## insH6 – Transposase InsH for insertion sequence element IS5H in Escherichia coli

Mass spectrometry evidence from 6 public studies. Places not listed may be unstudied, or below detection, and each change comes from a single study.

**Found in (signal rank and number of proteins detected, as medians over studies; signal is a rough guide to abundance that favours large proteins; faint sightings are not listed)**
- cultured cells | no. 1400 of 2300 (4 studies, 1000 to 1700)

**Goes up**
- Escherichia coli K-12 MG1655 cultures | 5x rnpA49 amplification vs rnpA49 parent, both at 40 C | 1.8× (n=2)

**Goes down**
- Escherichia coli K-12 cultures grown in LB | carbon starvation (4 h in M9 salts without carbon) vs exponential growth in LB | 12× (n=2)
- Escherichia coli K-12 DH5α cells grown in M9LB medium | early stationary phase vs exponential phase | 1.4× (n=3)
- OOPS interphase (protein-RNA adducts) from UV-cross-linked Escherichia coli K-12 DH5α cells grown in M9LB medium | early stationary phase vs exponential phase | 1.5× (n=3)